== BGLU30, Beta-glucosidase 30, Oryza sativa [Q0J0N4] ==

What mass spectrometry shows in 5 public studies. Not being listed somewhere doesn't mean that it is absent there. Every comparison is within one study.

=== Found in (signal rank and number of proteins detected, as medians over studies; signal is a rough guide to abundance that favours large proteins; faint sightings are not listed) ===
leaf; rank 930 of 7500 (3 studies, 670 to 2600)
shoot; rank 900 of 4300 (1 study)
shoot (Oryza sativa with Rhizoctonia solani); rank 900 of 4300 (1 study)
seed; rank 2600 of 6000 (1 study)
seedling; rank 2700 of 4200 (1 study)

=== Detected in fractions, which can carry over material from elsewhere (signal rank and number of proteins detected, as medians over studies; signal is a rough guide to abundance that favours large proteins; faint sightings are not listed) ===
shoot, extracellular vesicles; rank 1100 of 3900 (1 study)

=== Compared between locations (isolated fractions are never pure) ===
seed vs leaf [Oryza sativa]: 3× lower (n=3)